Title: SAOUHSC_02580 (N-acetylmuramoyl-L-alanine amidase, putative) in Staphylococcus aureus

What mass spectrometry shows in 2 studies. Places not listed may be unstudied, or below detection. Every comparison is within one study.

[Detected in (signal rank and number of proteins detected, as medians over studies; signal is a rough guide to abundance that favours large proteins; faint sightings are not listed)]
  cultured cells: #940 of 1600 (1 study)

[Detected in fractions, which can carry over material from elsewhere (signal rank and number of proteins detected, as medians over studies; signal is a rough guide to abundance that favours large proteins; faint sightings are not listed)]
  cultured cells, cell surface: #190 of 750 (1 study)

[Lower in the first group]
  3.13 µM I16 vs DMSO, exponential phase, in Staphylococcus aureus NCTC 8325 cultures in exponential growth phase: 1.8× (n=3)